**yqbC (Uncharacterized protein YqbC), Bacillus subtilis [P45919]**

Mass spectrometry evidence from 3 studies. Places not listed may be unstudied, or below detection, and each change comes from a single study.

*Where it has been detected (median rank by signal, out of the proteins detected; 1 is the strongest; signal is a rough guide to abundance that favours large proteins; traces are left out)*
- pellicle biofilm  rank 1500 of 2500 (1 study)

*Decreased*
- 3% ethanol (60 min) vs untreated, in stressosome deletion strain — Bacillus subtilis PY79 cells with clean deletion of rsbRA-rsbS and all other stressosome components — quantified only in Deletion untreated (n=3)
- 3% ethanol (60 min) vs untreated, in rsbRA/rsbS stop-codon strain — Bacillus subtilis PY79 cells with stop codons in rsbRA and rsbS and deletion of other stressosome components — quantified only in Stop untreated (n=3)
- ymcA deletion vs wild type, before heat shock — Bacillus subtilis cultures grown in LB medium at 37 °C — 5.4x (n=3)
- ymcA deletion vs wild type, 60 min after shift to 54 °C — Bacillus subtilis cultures grown in LB medium at 37 °C — 3.5x (n=3)